# MSMEG_3306 Zinc-binding alcohol dehydrogenase in Mycolicibacterium smegmatis

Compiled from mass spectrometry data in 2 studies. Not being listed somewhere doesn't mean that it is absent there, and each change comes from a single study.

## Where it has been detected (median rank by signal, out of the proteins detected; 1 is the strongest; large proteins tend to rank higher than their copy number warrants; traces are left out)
cultured cells [#1500 of 3600 (1 study)]

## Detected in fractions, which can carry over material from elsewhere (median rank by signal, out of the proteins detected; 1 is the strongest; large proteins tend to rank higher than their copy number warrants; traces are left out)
cultured cells, ribosomes [#890 of 3100 (1 study)]

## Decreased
heat shock 45 °C for 3 h vs 37 °C, wild type, in Mycolicibacterium smegmatis MC2 155 cultures grown in 7H9 medium: 3.9-fold (n=3)